## Danio rerio ssu72 RNA polymerase II subunit A C-terminal domain phosphatase SSU72

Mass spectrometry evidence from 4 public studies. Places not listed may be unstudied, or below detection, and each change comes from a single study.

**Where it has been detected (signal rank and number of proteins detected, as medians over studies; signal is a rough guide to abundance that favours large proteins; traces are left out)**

- embryo [no. 1800 of 5700 (2 studies, 1600 to 2100)]
- larval trunk [no. 2700 of 5700 (1 study)]
- PAC2 cells [no. 3000 of 6400 (1 study)]

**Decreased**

- day 28 (late stationary phase) vs day 4 (early exponential phase), in zebrafish PAC2 embryonic cell line cultured cells: 2.1× (n=3)
- day 18 (early stationary phase) vs day 7 (mid-exponential phase), in zebrafish PAC2 embryonic cell line cultured cells: 1.8× (n=3)